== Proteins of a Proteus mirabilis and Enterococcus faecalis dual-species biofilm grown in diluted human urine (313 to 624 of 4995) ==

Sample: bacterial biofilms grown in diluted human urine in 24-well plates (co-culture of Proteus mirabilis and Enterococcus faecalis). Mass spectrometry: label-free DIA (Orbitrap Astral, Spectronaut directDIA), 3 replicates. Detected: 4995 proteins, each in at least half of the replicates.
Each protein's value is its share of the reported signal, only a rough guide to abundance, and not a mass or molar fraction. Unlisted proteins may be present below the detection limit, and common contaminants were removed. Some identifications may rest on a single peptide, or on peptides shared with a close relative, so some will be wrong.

gene or accession	protein	matched species	amount (ppm)	seen in
WP_004247605.1	serine hydrolase		560	3/3
WP_004244820.1	glutathione synthase		550	3/3
WP_002414409.1	threonine--tRNA ligase		550	3/3
WP_004242824.1	Re/Si-specific NAD(P)(+) transhydrogenase subunit alpha		550	3/3
WP_012368226.1			550	3/3
WP_002357153.1	lactonase family protein		540	3/3
WP_004246856.1	RidA family protein		540	3/3
WP_004249797.1	NirD/YgiW/YdeI family stress tolerance protein		540	3/3
WP_004244046.1	Xaa-Pro aminopeptidase		540	3/3
WP_012367573.1	outer membrane protein assembly factor BamD		540	3/3
WP_002356871.1	hypothetical protein		540	3/3
rpsO	Small ribosomal subunit protein uS15	Enterococcus faecalis	530	3/3
WP_002413621.1	beta-ketoacyl-ACP synthase II		530	3/3
grpE	Protein GrpE	Proteus mirabilis	530	3/3
WP_004248998.1	bifunctional 2',3'-cyclic-nucleotide 2'-phosphodiesterase/3'-nucleotidase		530	3/3
WP_012368886.1	H-NS family nucleoid-associated regulatory protein		530	3/3
WP_002389540.1	glutamate--tRNA ligase		530	3/3
WP_001095619.1			530	2/3
WP_002356227.1	DNA-directed RNA polymerase subunit alpha		520	3/3
rplI	Large ribosomal subunit protein bL9	Enterococcus faecalis	520	3/3
rplM	Large ribosomal subunit protein uL13	Proteus mirabilis	520	3/3
WP_004243414.1	outer membrane protein assembly factor BamC		520	3/3
atpB	V-type ATP synthase beta chain	Enterococcus faecalis	520	3/3
WP_004246662.1	NADP-specific glutamate dehydrogenase		520	3/3
WP_004243415.1	4-hydroxy-tetrahydrodipicolinate synthase		520	3/3
WP_012367443.1	carbamoyl-phosphate synthase large subunit		520	3/3
WP_001181005.1	30S ribosomal protein S10		520	3/3
rpsB	Small ribosomal subunit protein uS2	Proteus mirabilis	520	3/3
WP_004244998.1	RNA polymerase-binding protein DksA		520	3/3
infB	Translation initiation factor IF-2	Proteus mirabilis	520	3/3
WP_004244807.1	D-sedoheptulose 7-phosphate isomerase		510	3/3
WP_012368300.1			510	3/3
WP_004246081.1	transcriptional repressor MprA		510	3/3
WP_004250839.1	NADP-dependent oxaloacetate-decarboxylating malate dehydrogenase		510	3/3
WP_002355013.1	glutamyl aminopeptidase		510	3/3
WP_012368879.1	TrbM/KikA/MpfK family conjugal transfer protein		510	3/3
WP_012368878.1	cag pathogenicity island Cag12 family protein		500	3/3
nagB	Glucosamine-6-phosphate deaminase	Proteus mirabilis	500	3/3
WP_004244541.1	GrxA family glutaredoxin		500	3/3
WP_004243203.1	universal stress protein		500	3/3
WP_004243490.1	sodium/proline symporter PutP		500	3/3
pheS	Phenylalanine--tRNA ligase alpha subunit	Enterococcus faecalis	500	3/3
maeA	NAD-dependent malic enzyme	Proteus mirabilis	490	3/3
WP_012368885.1	type IA DNA topoisomerase		490	3/3
WP_004244249.1	peptidylprolyl isomerase B		490	3/3
WP_004248988.1	tonB-system energizer ExbB		490	3/3
WP_002356617.1	flavocytochrome c		490	3/3
WP_004244802.1	Na(+)-translocating NADH-quinone reductase subunit C		490	3/3
WP_012368108.1	PTS sugar transporter subunit IIB		480	3/3
WP_002362168.1	RIP metalloprotease RseP		480	3/3
WP_012367434.1			480	3/3
WP_004245923.1	bifunctional 4-hydroxy-2-oxoglutarate aldolase/2-dehydro-3-deoxy-phosphogluconate aldolase		480	3/3
WP_004248507.1	UDP-glucose 4-epimerase GalE		480	3/3
WP_004243822.1	cytoskeleton protein RodZ		470	3/3
WP_014525052.1			470	3/3
purA	Adenylosuccinate synthetase	Proteus mirabilis	470	3/3
pepQ	Xaa-Pro dipeptidase	Proteus mirabilis	470	3/3
WP_004242594.1	metal ABC transporter substrate-binding protein		470	3/3
WP_004242782.1	septum site-determining protein MinD		470	3/3
rplT	Large ribosomal subunit protein bL20	Proteus mirabilis	470	3/3
WP_002355954.1	response regulator transcription factor		470	3/3
efp	Elongation factor P	Proteus mirabilis	470	3/3
WP_002356578.1	VOC family protein		460	3/3
WP_002382132.1	DUF1934 domain-containing protein		460	3/3
WP_012368692.1	DNA-processing protein DprA		460	3/3
WP_004246040.1	amino acid ABC transporter substrate-binding protein		460	3/3
WP_002394767.1			460	3/3
WP_004245082.1	thioesterase family protein		460	3/3
WP_002413353.1			460	3/3
WP_002414025.1			460	3/3
WP_002355721.1	D-alanine--D-alanine ligase		460	3/3
rbfA	Ribosome-binding factor A	Proteus mirabilis	450	3/3
thiI	tRNA sulfurtransferase	Proteus mirabilis	450	3/3
WP_012368224.1	small-conductance mechanosensitive channel MscS		450	3/3
WP_004248391.1	phosphate acetyltransferase		450	3/3
WP_004243391.1	IMP dehydrogenase		450	3/3
WP_002413819.1			450	3/3
WP_004243002.1	class II fumarate hydratase		450	3/3
WP_004244804.1	Na(+)-translocating NADH-quinone reductase subunit A		450	3/3
argR	Arginine repressor	Proteus mirabilis	450	3/3
citD	Citrate lyase acyl carrier protein	Enterococcus faecalis	450	3/3
WP_002357318.1	Xaa-Pro peptidase family protein		450	3/3
WP_002355724.1	DEAD/DEAH box helicase		440	3/3
alaS	Alanine--tRNA ligase	Enterococcus faecalis	440	3/3
WP_004243246.1	bifunctional acetaldehyde-CoA/alcohol dehydrogenase		440	3/3
atpF	ATP synthase subunit b	Proteus mirabilis	440	3/3
aroA	3-phosphoshikimate 1-carboxyvinyltransferase	Proteus mirabilis	440	3/3
WP_002356682.1	translational GTPase TypA		440	3/3
glyA	Serine hydroxymethyltransferase	Enterococcus faecalis	440	3/3
WP_004247010.1	curved DNA-binding protein		440	3/3
WP_012368490.1	amino acid aminotransferase		440	3/3
WP_012367436.1	molybdopterin adenylyltransferase		430	3/3
WP_004245142.1	preprotein translocase subunit YajC		430	3/3
ileS	Isoleucine--tRNA ligase	Proteus mirabilis	430	3/3
WP_002414123.1			430	3/3
WP_004247230.1	peptidylprolyl isomerase		430	3/3
WP_004249619.1	NAD-dependent succinate-semialdehyde dehydrogenase		430	3/3
WP_004246016.1	N-acetylglucosamine-specific PTS transporter subunit IIBC		430	3/3
metG	Methionine--tRNA ligase	Enterococcus faecalis	420	3/3
WP_004246127.1	uridine phosphorylase		420	3/3
glmM	Phosphoglucosamine mutase	Proteus mirabilis	420	3/3
WP_002377361.1			420	3/3
WP_004242665.1	ribose-phosphate diphosphokinase		420	3/3
serS	Serine--tRNA ligase	Proteus mirabilis	420	3/3
WP_004247590.1	iron-sulfur cluster carrier protein ApbC		420	3/3
rplR	Large ribosomal subunit protein uL18	Proteus mirabilis	410	3/3
WP_004243978.1	sodium/sugar symporter		410	3/3
WP_004249909.1	nucleotide sugar dehydrogenase		410	3/3
arnA	Bifunctional polymyxin resistance protein ArnA	Proteus mirabilis	410	3/3
WP_000135224.1	30S ribosomal protein S4		410	3/3
WP_004244521.1	L-threonine dehydrogenase		410	3/3
WP_002388933.1	bifunctional acetaldehyde-CoA/alcohol dehydrogenase		410	3/3
tatA	Sec-independent protein translocase protein TatA	Proteus mirabilis	410	3/3
WP_002356179.1	phosphopentomutase		410	3/3
gatA	Glutamyl-tRNA(Gln) amidotransferase subunit A	Enterococcus faecalis	410	3/3
WP_004251467.1	manganese/iron ABC transporter ATP-binding protein		410	3/3
argH	Argininosuccinate lyase	Proteus mirabilis	410	3/3
WP_002384925.1	ATP-dependent Clp protease ATP-binding subunit		410	3/3
panC	Pantothenate synthetase	Proteus mirabilis	410	3/3
WP_012367442.1			410	3/3
WP_002357324.1	tyrosine--tRNA ligase		400	3/3
WP_012368587.1	oligopeptidase A		400	3/3
WP_004248982.1	iron-containing alcohol dehydrogenase		400	3/3
deoC	Deoxyribose-phosphate aldolase	Proteus mirabilis	400	3/3
WP_004243298.1	DUF4822 domain-containing protein		400	3/3
WP_001366791.1	pyruvate/proton symporter BtsT		400	3/3
WP_004244550.1	arginine ABC transporter substrate-binding protein		400	3/3
WP_004245218.1	peroxide stress protein YaaA		400	3/3
mgsA	Methylglyoxal synthase	Proteus mirabilis	400	3/3
WP_004244834.1	YggL family protein		400	3/3
WP_004245330.1	rod shape-determining protein MreB		400	3/3
WP_002356181.1	purine-nucleoside phosphorylase		390	3/3
ackA	Acetate kinase	Proteus mirabilis	390	3/3
WP_012368674.1	3-oxoacyl-ACP reductase FabG		390	3/3
iscS	Cysteine desulfurase IscS	Proteus mirabilis	390	3/3
WP_004246365.1	branched-chain amino acid transaminase		390	3/3
WP_004245038.1	carbonate dehydratase		390	3/3
rplQ	Large ribosomal subunit protein bL17	Enterococcus faecalis	390	3/3
WP_002404376.1	V-type ATPase subunit F		390	3/3
WP_004249862.1	acetate--CoA ligase		390	3/3
grcA	Autonomous glycyl radical cofactor	Proteus mirabilis	390	3/3
hisS	Histidine--tRNA ligase	Proteus mirabilis	390	3/3
WP_004243165.1	Fe-S cluster assembly protein SufB		390	3/3
WP_012367982.1			390	3/3
WP_004245287.1	Z-ring associated protein ZapG		380	3/3
WP_002355252.1	carbamate kinase		380	3/3
WP_004246429.1	6-phosphofructokinase		380	3/3
WP_002362049.1	histidine--tRNA ligase		380	3/3
ppc	Phosphoenolpyruvate carboxylase	Proteus mirabilis	380	3/3
WP_004244128.1	catabolite repressor/activator		380	3/3
WP_012368523.1			380	3/3
WP_002355133.1	transcription elongation factor GreA		380	3/3
WP_012368440.1	type I polyketide synthase		380	3/3
WP_002363905.1	V-type ATP synthase subunit K		380	3/3
WP_004245168.1	bifunctional metallophosphatase/5'-nucleotidase		380	3/3
WP_004246246.1	transcription elongation factor GreA		380	3/3
WP_001443233.1	transcription-repair coupling factor		380	3/3
WP_004244779.1	alanine--tRNA ligase		380	3/3
rpmA	Large ribosomal subunit protein bL27	Proteus mirabilis	380	3/3
WP_004246853.1	glutathione-disulfide reductase		380	3/3
clpP	ATP-dependent Clp protease proteolytic subunit	Proteus mirabilis	370	3/3
WP_002354942.1	oligopeptide ABC transporter ATP-binding protein Opp2F		370	3/3
WP_004247442.1	DsbA family protein		370	3/3
WP_004248950.1	energy-dependent translational throttle protein EttA		370	3/3
WP_002355095.1	PTS sugar transporter subunit IIB		370	3/3
WP_002355832.1	GNAT family N-acetyltransferase		370	3/3
WP_004248935.1	division/outer membrane stress-associated lipid-binding lipoprotein		370	3/3
WP_002365726.1	pyridoxal phosphate-dependent aminotransferase		370	3/3
WP_002357140.1	MIP/aquaporin family protein		370	3/3
WP_004252782.1	fumarate reductase (quinol) flavoprotein subunit		370	3/3
WP_004244557.1	cold shock domain-containing protein CspD		370	3/3
WP_004246111.1	dipeptidase PepE		370	3/3
pyrH	Uridylate kinase	Enterococcus faecalis	360	3/3
WP_004247148.1	DUF1440 domain-containing protein		360	3/3
WP_002358357.1	C1 family peptidase		360	3/3
WP_004246455.1	rhodanese-like domain-containing protein		360	3/3
WP_002355980.1	fructose-6-phosphate aldolase		360	3/3
WP_004249861.1	superoxide dismutase		360	3/3
pyrG	CTP synthase	Proteus mirabilis	360	3/3
pgi	Glucose-6-phosphate isomerase	Proteus mirabilis	360	3/3
thrS	Threonine--tRNA ligase	Proteus mirabilis	360	3/3
WP_004243653.1	class 1a ribonucleoside-diphosphate reductase subunit alpha		350	3/3
WP_004245586.1	RNA polymerase sigma factor RpoD		350	3/3
atpH	ATP synthase subunit delta	Proteus mirabilis	350	3/3
gmk	Guanylate kinase	Enterococcus faecalis	350	3/3
WP_004245625.1	dihydroxyacetone kinase subunit DhaK		350	3/3
WP_004242920.1	D-alanine--D-alanine ligase		350	3/3
WP_002356929.1	type I glutamate--ammonia ligase		350	3/3
WP_002364763.1			350	3/3
nrdR	Transcriptional repressor NrdR	Enterococcus faecalis	350	3/3
WP_002361446.1	oleate hydratase		350	3/3
WP_004247823.1	beta-ketoacyl-ACP synthase II		350	3/3
hpt	Hypoxanthine-guanine phosphoribosyltransferase	Enterococcus faecalis	350	3/3
nfuA	Fe/S biogenesis protein NfuA	Proteus mirabilis	350	3/3
hslO	33 kDa chaperonin	Enterococcus faecalis	350	3/3
WP_004246908.1	DNA-directed RNA polymerase subunit beta'		350	3/3
WP_004248112.1	aconitate hydratase AcnA		350	3/3
ubiE	Ubiquinone/menaquinone biosynthesis C-methyltransferase UbiE	Proteus mirabilis	340	3/3
WP_002361234.1	ring-cleaving dioxygenase		340	3/3
rplX	Large ribosomal subunit protein uL24	Proteus mirabilis	340	3/3
WP_004246967.1	bacterioferritin		340	3/3
pheS	Phenylalanine--tRNA ligase alpha subunit	Proteus mirabilis	340	3/3
WP_002372250.1			340	3/3
WP_004243888.1	pyridoxine 5'-phosphate synthase		340	3/3
rpsH	Small ribosomal subunit protein uS8	Proteus mirabilis	340	3/3
WP_004246809.1	glucose-1-phosphatase		340	3/3
WP_004243150.1	glutamate decarboxylase		340	3/3
WP_012368129.1			340	3/3
WP_002413962.1			340	3/3
WP_012368682.1	N-acetyl-gamma-glutamyl-phosphate reductase		340	3/3
WP_012367834.1			340	3/3
WP_002357492.1	GTP-sensing pleiotropic transcriptional regulator CodY		340	3/3
WP_002364440.1	phospho-sugar mutase		340	3/3
rpmJ	Large ribosomal subunit protein bL36	Proteus mirabilis	340	3/3
WP_004246432.1	envelope stress response regulator transcription factor CpxR		340	3/3
WP_002381060.1	ribose-phosphate diphosphokinase		340	3/3
WP_002355921.1	glycoside hydrolase family 1 protein		340	3/3
WP_002356545.1	GNAT family N-acetyltransferase		340	3/3
leuS	Leucine--tRNA ligase	Proteus mirabilis	340	3/3
WP_004246863.1	thiol:disulfide interchange protein DsbA		340	3/3
WP_012367466.1	protein translocase subunit SecD		340	3/3
WP_004247237.1	efflux RND transporter periplasmic adaptor subunit		340	3/3
WP_004244417.1	succinate dehydrogenase iron-sulfur subunit		340	3/3
WP_004249721.1	cell-envelope stress modulator CpxP		330	3/3
WP_004245929.1	glycerol dehydrogenase		330	3/3
WP_004245086.1	endopeptidase La		330	3/3
WP_004249162.1	single-stranded DNA-binding protein SSB1		330	3/3
WP_004244138.1	3-isopropylmalate dehydrogenase		330	3/3
WP_004246816.1	sodium/glutamate symporter		330	3/3
WP_004243121.1	glycine zipper 2TM domain-containing protein		330	3/3
WP_004245401.1	glycerol dehydrogenase		330	3/3
WP_004249054.1	tripartite tricarboxylate transporter substrate binding protein		330	3/3
WP_004245471.1	UMP kinase		330	3/3
WP_012368665.1	NAD-dependent epimerase		330	3/3
WP_036907935.1	hemin-degrading factor		330	3/3
WP_002356006.1	GntR family transcriptional regulator		330	3/3
mrpA	Major MR/P fimbria protein	Proteus mirabilis	330	3/3
rplC	Large ribosomal subunit protein uL3	Proteus mirabilis	330	3/3
WP_004247043.1	nucleoid-associated protein YejK		320	3/3
WP_004245878.1	fimbrial protein		320	3/3
WP_012367670.1	peptidoglycan-associated lipoprotein Pal		320	3/3
WP_012368573.1			320	3/3
PMI0325	Probable Fe(2+)-trafficking protein	Proteus mirabilis	320	3/3
WP_002356333.1	ROK family glucokinase		320	3/3
WP_004249470.1	accessory factor UbiK family protein		320	3/3
WP_004248155.1	tyrosine--tRNA ligase		320	3/3
WP_002357923.1	acetolactate synthase AlsS		320	3/3
WP_002357568.1	trimethoprim-sensitive dihydrofolate reductase		320	3/3
WP_004246019.1	N-acetylglucosamine-6-phosphate deacetylase		320	3/3
WP_004246334.1	protoheme IX biogenesis protein HemY		320	3/3
pnp	Polyribonucleotide nucleotidyltransferase	Proteus mirabilis	320	3/3
lolA	Outer-membrane lipoprotein carrier protein	Proteus mirabilis	320	3/3
WP_004242516.1	Hsp20 family protein		320	3/3
WP_002364766.1	leucine--tRNA ligase		320	3/3
WP_004248524.1	tRNA-modifying protein YgfZ		320	3/3
WP_002381009.1	glutathione-disulfide reductase		320	3/3
WP_012368308.1			310	3/3
WP_004244946.1	choline BCCT transporter BetT		310	3/3
WP_002413619.1			310	3/3
rpsQ	Small ribosomal subunit protein uS17	Proteus mirabilis	310	3/3
WP_002357304.1	phosphate signaling complex protein PhoU		310	3/3
rpmE	Large ribosomal subunit protein bL31	Proteus mirabilis	310	3/3
WP_004242906.1	threo-3-hydroxy-L-aspartate ammonia-lyase		310	3/3
WP_004252261.1	bifunctional chorismate mutase/prephenate dehydrogenase		310	3/3
WP_004246089.1	tRNA/rRNA methyltransferase		310	3/3
rplY	Large ribosomal subunit protein bL25	Proteus mirabilis	310	3/3
WP_002413622.1			310	3/3
WP_004244803.1	NADH:ubiquinone reductase (Na(+)-transporting) subunit B		310	3/3
speA	Biosynthetic arginine decarboxylase	Proteus mirabilis	310	3/3
WP_004246333.1	uroporphyrinogen-III C-methyltransferase		300	3/3
WP_002377094.1	cation-translocating P-type ATPase		300	3/3
pyrB	Aspartate carbamoyltransferase catalytic subunit	Proteus mirabilis	300	3/3
WP_002355122.1	ribonuclease J		300	3/3
WP_004246933.1	peptide deformylase		300	3/3
WP_002359619.1	mannose-6-phosphate isomerase, class I		300	3/3
WP_004248422.1	cysteine synthase A		300	3/3
WP_000271401.1	50S ribosomal protein L21		300	3/3
WP_012368619.1			300	3/3
WP_004250192.1	dihydroxyacetone kinase phosphoryl donor subunit DhaM		300	3/3
WP_004243703.1	transcriptional regulator HexA		300	3/3
WP_012367478.1	cytochrome o ubiquinol oxidase subunit I		300	3/3
WP_012368799.1			300	3/3
WP_002356161.1	SGNH/GDSL hydrolase family protein		300	3/3
WP_004243727.1	glutathione binding-like protein		300	3/3
WP_004245009.1	ABC transporter substrate-binding protein		300	3/3
WP_004242912.1	pyridoxamine 5'-phosphate oxidase family protein		300	3/3
WP_004248016.1	universal stress protein UspE		300	3/3
apt	Adenine phosphoribosyltransferase	Enterococcus faecalis	300	3/3
WP_004245607.1	TerB family tellurite resistance protein		300	3/3
WP_002356186.1	iron-containing alcohol dehydrogenase		300	3/3
WP_012368496.1	glyoxylate bypass operon transcriptional repressor IclR		300	3/3
WP_004248953.1	inosine/xanthosine triphosphatase		300	3/3
xpt	Xanthine phosphoribosyltransferase	Enterococcus faecalis	300	3/3
WP_004250672.1	DNA starvation/stationary phase protection protein		300	3/3
atpG	ATP synthase gamma chain	Proteus mirabilis	290	3/3
WP_086935852.1			290	3/3
WP_002361201.1	superoxide dismutase		290	3/3
WP_004242633.1	TAXI family TRAP transporter solute-binding subunit		290	3/3
mtnN	5'-methylthioadenosine/S-adenosylhomocysteine nucleosidase	Proteus mirabilis	290	3/3
WP_004248621.1	FAD-dependent oxidoreductase		290	3/3
WP_004242876.1	isoaspartyl peptidase/L-asparaginase		290	3/3
WP_041707080.1			290	3/3
WP_000025458.1	succinate--CoA ligase subunit alpha		290	3/3
WP_002356959.1	DUF1831 domain-containing protein		290	3/3
WP_002414033.1			290	3/3
WP_002413521.1			290	3/3
WP_023843594.1	YfbU family protein		290	3/3
WP_004249279.1	RpiB/LacA/LacB family sugar-phosphate isomerase		290	3/3
WP_004246243.1	ATP-dependent zinc metalloprotease FtsH		290	3/3
gltX	Glutamate--tRNA ligase	Proteus mirabilis	290	3/3
WP_012367763.1	ACP S-malonyltransferase		290	3/3
WP_004249614.1	peptide-methionine (S)-S-oxide reductase MsrA		290	3/3